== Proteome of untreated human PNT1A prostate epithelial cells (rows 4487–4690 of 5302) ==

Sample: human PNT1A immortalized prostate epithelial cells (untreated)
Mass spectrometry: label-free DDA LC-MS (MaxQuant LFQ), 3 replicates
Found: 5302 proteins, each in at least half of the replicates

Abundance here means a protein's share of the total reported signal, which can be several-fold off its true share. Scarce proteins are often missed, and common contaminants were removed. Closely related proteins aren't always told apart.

rank	symbol	description	amount (ppm)
4487	CNOT8	CCR4-NOT transcription complex subunit 8	5.3
4488	POU2F1/POU2F3/POU2F2	POU domain, class 2, transcription factor 1	5.3
4489	PXK	PX domain-containing protein kinase-like protein	5.3
4490	MTNAP1	Mitochondrial nucleoid-associated protein 1	5.3
4491	C19orf25	UPF0449 protein C19orf25	5.3
4492	CENPC	Centromere protein C	5.3
4493	TRAPPC12	Trafficking protein particle complex subunit 12	5.3
4494	CYFIP2	Cytoplasmic FMR1-interacting protein 2	5.3
4495	MIER1	Mesoderm induction early response protein 1	5.3
4496	MTM1	Myotubularin	5.3
4497	SELENOI	Ethanolaminephosphotransferase 1	5.3
4498	MBD1	Methyl-CpG-binding domain protein 1	5.2
4499	RIDA	2-iminobutanoate/2-iminopropanoate deaminase	5.2
4500	RABAC1	Prenylated Rab acceptor protein 1	5.2
4501	BBX	HMG box transcription factor BBX	5.2
4502	MICALL1	MICAL-like protein 1	5.2
4503	FSTL1	Follistatin-related protein 1	5.2
4504	YIPF2	Protein YIPF2	5.2
4505	INTS14	Integrator complex subunit 14	5.2
4506	RAB9A	Ras-related protein Rab-9A	5.2
4507	MAZ	Myc-associated zinc finger protein	5.2
4508	SIRT1	NAD-dependent protein deacetylase sirtuin-1	5.2
4509	TTC5	Tetratricopeptide repeat protein 5	5.2
4510	SRBD1	S1 RNA-binding domain-containing protein 1	5.2
4511	CHD1	Chromodomain-helicase-DNA-binding protein 1	5.2
4512	SLC27A4	Long-chain fatty acid transport protein 4	5.2
4513	RBMXL1	RNA binding motif protein, X-linked-like-1	5.2
4514	MICU1	Calcium uptake protein 1, mitochondrial	5.2
4515	TONSL	Tonsoku-like protein	5.2
4516	EDEM3	ER degradation-enhancing alpha-mannosidase-like protein 3	5.2
4517	TTI2	TELO2-interacting protein 2	5.2
4518	PATZ1	POZ-, AT hook-, and zinc finger-containing protein 1	5.2
4519	VRK3	Serine/threonine-protein kinase VRK3	5.1
4520	SPNS1	Protein spinster homolog 1	5.1
4521	ZMYM2	Zinc finger MYM-type protein 2	5.1
4522	PCNT	Pericentrin	5.1
4523	COMMD1	COMM domain-containing protein 1	5.1
4524	FHIP1A	FHF complex subunit HOOK-interacting protein 1A	5.1
4525	HEATR5B	HEAT repeat-containing protein 5B	5.1
4526	ALG11	GDP-Man:Man(3)GlcNAc(2)-PP-Dol alpha-1,2-mannosyltransferase	5.1
4527	RUSF1	RUS family member 1	5.1
4528	NAA35	N-alpha-acetyltransferase 35, NatC auxiliary subunit	5.1
4529	HSD17B8	(3R)-3-hydroxyacyl-CoA dehydrogenase	5.1
4530	SYVN1	E3 ubiquitin-protein ligase synoviolin	5.1
4531	DGKA	Diacylglycerol kinase alpha	5.1
4532	TMEM38B	Trimeric intracellular cation channel type B	5.1
4533	GNE	Bifunctional UDP-N-acetylglucosamine 2-epimerase/N-acetylmannosamine kinase	5.1
4534	ICMT	Protein-S-isoprenylcysteine O-methyltransferase	5.1
4535	PHF19	PHD finger protein 19	5.1
4536	NT5C3B	7-methylguanosine phosphate-specific 5'-nucleotidase	5.1
4537	BORCS5	BLOC-1-related complex subunit 5	5
4538	DDX31	ATP-dependent DNA helicase DDX31	5
4539	MKRN2	E3 ubiquitin-protein ligase makorin-2	5
4540	ATR	Serine/threonine-protein kinase ATR	5
4541	UXS1	UDP-glucuronic acid decarboxylase 1	5
4542	EXOC8	Exocyst complex component 8	5
4543	FCF1	rRNA-processing protein FCF1 homolog	5
4544	TSPYL1	Testis-specific Y-encoded-like protein 1	5
4545	ENG	Endoglin	5
4546	RAD51	DNA repair protein RAD51 homolog 1	5
4547	TTC38	Tetratricopeptide repeat protein 38	5
4548	UTY/KDM6A	Histone demethylase UTY	5
4549	UBE4B	Ubiquitin conjugation factor E4 B	5
4550	MYO1E	Unconventional myosin-Ie	5
4551	NHLRC3	NHL repeat-containing protein 3	5
4552	DHX34	Probable ATP-dependent RNA helicase DHX34	5
4553	TRIM27	Zinc finger protein RFP	5
4554	PAK1	Serine/threonine-protein kinase PAK 1	4.9
4555	ANO6	Anoctamin-6	4.9
4556	TIPIN	TIMELESS-interacting protein	4.9
4557	HSPE1-MOB4	10 kDa heat shock protein, mitochondrial	4.9
4558	NUDT4/NUDT4B	Diphosphoinositol polyphosphate phosphohydrolase 2	4.9
4559	KLHL22	Kelch-like protein 22	4.9
4560	IGFBP7	Insulin-like growth factor-binding protein 7	4.9
4561	DPH5	Diphthine methyl ester synthase	4.9
4562	IL18	Interleukin-18	4.9
4563	BRD7	Bromodomain-containing protein 7	4.9
4564	ZBTB21	Zinc finger and BTB domain-containing protein 21	4.9
4565	GCA	Grancalcin	4.9
4566	TMEM192	Transmembrane protein 192	4.9
4567	CBX4	E3 SUMO-protein ligase CBX4	4.9
4568	NOA1	Nitric oxide-associated protein 1	4.9
4569	MED29	Mediator of RNA polymerase II transcription subunit 29	4.8
4570	PPP6R1	Serine/threonine-protein phosphatase 6 regulatory subunit 1	4.8
4571	CCDC137	Coiled-coil domain-containing protein 137	4.8
4572	NUBPL	Iron-sulfur cluster transfer protein NUBPL	4.8
4573	KIAA1671	Uncharacterized protein KIAA1671	4.8
4574	CYTH1/CYTH2/CYTH3	Cytohesin-1	4.8
4575	MTCL2	Microtubule cross-linking factor 2	4.8
4576	RBSN	Rabenosyn-5	4.8
4577	SMARCA2	SWI/SNF-related matrix-associated actin-dependent regulator of chromatin subfamily A member 2	4.8
4578	CAMK1	Calcium/calmodulin-dependent protein kinase type 1	4.8
4579	GPATCH1	G patch domain-containing protein 1	4.8
4580	SPAG5	Sperm-associated antigen 5	4.8
4581	MCUR1	Mitochondrial calcium uniporter regulator 1	4.8
4582	NHSL3	NHS-like protein 3	4.8
4583	MSRA	Mitochondrial peptide methionine sulfoxide reductase	4.8
4584	COG8	Conserved oligomeric Golgi complex subunit 8	4.7
4585	CXADR	Coxsackievirus and adenovirus receptor	4.7
4586	ACAD10	Acyl-CoA dehydrogenase family member 10	4.7
4587	L3HYPDH	Trans-3-hydroxy-L-proline dehydratase	4.7
4588	BRK1	Protein BRICK1	4.7
4589	TMF1	TATA element modulatory factor	4.7
4590	THAP11	THAP domain-containing protein 11	4.7
4591	VASN	Vasorin	4.7
4592	DNAJC1	DnaJ homolog subfamily C member 1	4.7
4593	RAB1A	Ras-related protein Rab-1A	4.7
4594	FOCAD	Focadhesin	4.7
4595	DTL	Denticleless protein homolog	4.7
4596	WDR6	tRNA (34-2'-O)-methyltransferase regulator WDR6	4.7
4597	RBX1	E3 ubiquitin-protein ligase RBX1	4.7
4598	EZH2	Histone-lysine N-methyltransferase EZH2	4.7
4599	CPS1	Carbamoyl-phosphate synthase [ammonia], mitochondrial	4.7
4600	ZNF451	E3 SUMO-protein ligase ZNF451	4.7
4601	CCDC97	Coiled-coil domain-containing protein 97	4.7
4602	SPDL1	Protein Spindly	4.6
4603	TMEM68	DGAT1/2-independent enzyme synthesizing storage lipids	4.6
4604	YBEY	Endoribonuclease YbeY	4.6
4605	MYO19	Unconventional myosin-XIX	4.6
4606	NEXN	Nexilin	4.6
4607	CAMSAP3	Calmodulin-regulated spectrin-associated protein 3	4.6
4608	CNKSR2	Connector enhancer of kinase suppressor of ras 2	4.6
4609	CANT1	Soluble calcium-activated nucleotidase 1	4.6
4610	AGPAT2	1-acyl-sn-glycerol-3-phosphate acyltransferase beta	4.6
4611	NECAP2	Adaptin ear-binding coat-associated protein 2	4.6
4612	CCNY	Cyclin-Y	4.6
4613	MTERF3	Transcription termination factor 3, mitochondrial	4.6
4614	MASTL	Serine/threonine-protein kinase greatwall	4.6
4615	MAP2K7	Dual specificity mitogen-activated protein kinase kinase 7	4.5
4616	ZNF609	Zinc finger protein 609	4.5
4617	UBE2A	Ubiquitin-conjugating enzyme E2 A	4.5
4618	BLOC1S1	Biogenesis of lysosome-related organelles complex 1 subunit 1	4.5
4619	FADS3	Fatty acid desaturase 3	4.5
4620	EIF4EBP1	Eukaryotic translation initiation factor 4E-binding protein 1	4.5
4621	PKMYT1	Membrane-associated tyrosine- and threonine-specific cdc2-inhibitory kinase	4.5
4622	CNPY4	Protein canopy homolog 4	4.5
4623	PLEKHF1	Pleckstrin homology domain-containing family F member 1	4.5
4624	FXN	Frataxin, mitochondrial	4.5
4625	CMPK2	UMP-CMP kinase 2, mitochondrial	4.5
4626	CCND1	G1/S-specific cyclin-D1	4.5
4627	MAU2	MAU2 chromatid cohesion factor homolog	4.5
4628	COMMD3	COMM domain-containing protein 3	4.5
4629	MMS22L	Protein MMS22-like	4.5
4630	CDCA3	Cell division cycle-associated protein 3	4.5
4631	ARHGEF10	Rho guanine nucleotide exchange factor 10	4.5
4632	PFKFB2	6-phosphofructo-2-kinase/fructose-2,6-bisphosphatase 2	4.5
4633	CDK13	Cyclin-dependent kinase 13	4.5
4634	ZNF512B	Zinc finger protein 512B	4.5
4635	BAK1	Bcl-2 homologous antagonist/killer	4.5
4636	WASF1	Actin-binding protein WASF1	4.5
4637	KDSR	3-ketodihydrosphingosine reductase	4.4
4638	CFAP36	Cilia- and flagella-associated protein 36	4.4
4639	BCAT1	Branched-chain-amino-acid aminotransferase, cytosolic	4.4
4640	TMX2	Thioredoxin-related transmembrane protein 2	4.4
4641	IFRD1	Interferon-related developmental regulator 1	4.4
4642	WDR73	Integrator complex assembly factor WDR73	4.4
4643	ARHGEF16	Rho guanine nucleotide exchange factor 16	4.4
4644	ANKMY2	Ankyrin repeat and MYND domain-containing protein 2	4.4
4645	DLG5	Disks large homolog 5	4.4
4646	WDR37	WD repeat-containing protein 37	4.4
4647	NCS1	Neuronal calcium sensor 1	4.4
4648	MT-CYB	Cytochrome b	4.4
4649	RAB3B	Ras-related protein Rab-3B	4.4
4650	HSD17B7	3-keto-steroid reductase/17-beta-hydroxysteroid dehydrogenase 7	4.4
4651	TMEM179B	Transmembrane protein 179B	4.3
4652	CRYBG3	Very large A-kinase anchor protein	4.3
4653	DCTN6	Dynactin subunit 6	4.3
4654	SDC4	Syndecan-4	4.3
4655	SLC7A11	Cystine/glutamate transporter	4.3
4656	MED19	Mediator of RNA polymerase II transcription subunit 19	4.3
4657	GTF2H4	General transcription factor IIH subunit 4	4.3
4658	HIRA	Protein HIRA	4.3
4659	LRRC42	Leucine-rich repeat-containing protein 42	4.3
4660	DIAPH2	Protein diaphanous homolog 2	4.3
4661	CAPN5	Calpain-5	4.3
4662	ZMYND8	MYND-type zinc finger-containing chromatin reader ZMYND8	4.3
4663	ALG10B/ALG10	Dol-P-Glc:Glc(2)Man(9)GlcNAc(2)-PP-Dol alpha-1,2-glucosyltransferase	4.3
4664	DNMT3A	DNA (cytosine-5)-methyltransferase 3A	4.3
4665	PHKG2	Phosphorylase b kinase gamma catalytic chain, liver/testis isoform	4.3
4666	CCNL1	Cyclin-L1	4.3
4667	THOC7	THO complex subunit 7	4.3
4668	NUMBL	Numb-like protein	4.3
4669	APIP	Methylthioribulose-1-phosphate dehydratase	4.3
4670	TIMP1	Metalloproteinase inhibitor 1	4.3
4671	MTHFR	Methylenetetrahydrofolate reductase (NADPH)	4.3
4672	NTHL1	Endonuclease III-like protein 1	4.3
4673	COQ8B	Atypical kinase COQ8B, mitochondrial	4.3
4674	RAD51C	DNA repair protein RAD51 homolog 3	4.3
4675	DLGAP5	Disks large-associated protein 5	4.2
4676	LPAR1	Lysophosphatidic acid receptor 1	4.2
4677	EMC4	ER membrane protein complex subunit 4	4.2
4678	SLC38A10	Solute carrier family 38 member 10	4.2
4679	DCAF5	DDB1- and CUL4-associated factor 5	4.2
4680	SEMA4B	Semaphorin-4B	4.2
4681	NAXD	ATP-dependent (S)-NAD(P)H-hydrate dehydratase	4.2
4682	PPCDC	Phosphopantothenoylcysteine decarboxylase	4.2
4683	MTG1	Mitochondrial ribosome-associated GTPase 1	4.2
4684	TRAFD1	TRAF-type zinc finger domain-containing protein 1	4.2
4685	GALNS	N-acetylgalactosamine-6-sulfatase	4.2
4686	TRAPPC11	Trafficking protein particle complex subunit 11	4.2
4687	CHMP4A	Charged multivesicular body protein 4a	4.2
4688	EMC6	ER membrane protein complex subunit 6	4.2
4689	SH3BP5L	SH3 domain-binding protein 5-like	4.2
4690	TTI1	TELO2-interacting protein 1 homolog	4.2